Homo sapiens HDHD1 Pseudouridine-5-phosphatase

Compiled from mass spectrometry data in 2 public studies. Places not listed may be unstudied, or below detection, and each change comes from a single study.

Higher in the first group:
- pancreatic cells differentiated in vitro from human embryonic stem cell line HUES8; day 59 duct-like organoids vs day 13 pancreatic progenitors: 1.4× (n=3)

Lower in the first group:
- human Ff-I01 iPSCs differentiated into hepatocyte-like cells in 2D culture; day 7 of differentiation vs day 0 iPSCs: 2.3× (n=3)
- human Ff-I01 iPSCs differentiated into hepatocyte-like cells in 2D culture; day 9 of differentiation vs day 0 iPSCs: 1.7× (n=3)
- human Ff-I01 iPSCs differentiated into hepatocyte-like cells in 2D culture; day 11 of differentiation vs day 0 iPSCs: 2× (n=3)
- human Ff-I01 iPSCs differentiated into hepatocyte-like cells in 2D culture; day 13 of differentiation vs day 0 iPSCs: 1.7× (n=3)
- human Ff-I01 iPSCs differentiated into hepatocyte-like cells in 2D culture; day 17 of differentiation vs day 0 iPSCs: 3× (n=2)